**GLCCI1 (Uncharacterized protein), Gallus gallus**

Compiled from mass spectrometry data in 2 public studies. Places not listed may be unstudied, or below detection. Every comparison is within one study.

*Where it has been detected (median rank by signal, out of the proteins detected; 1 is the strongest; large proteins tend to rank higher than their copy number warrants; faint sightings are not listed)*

• DT40 cells | no. 3400 of 6100 (1 study)

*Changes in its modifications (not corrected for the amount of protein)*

• S93 phosphorylation (A0A1D5P8W6): chicken embryos (blastoderm) | diapause (cold storage at 16 °C for about a week) vs fresh | 1.3-fold higher (n=3)
• S93 phosphorylation (A0A1D5P8W6): chicken embryos (blastoderm) | 4 h incubation at 37.8 °C vs diapause | 1.4-fold lower (n=3)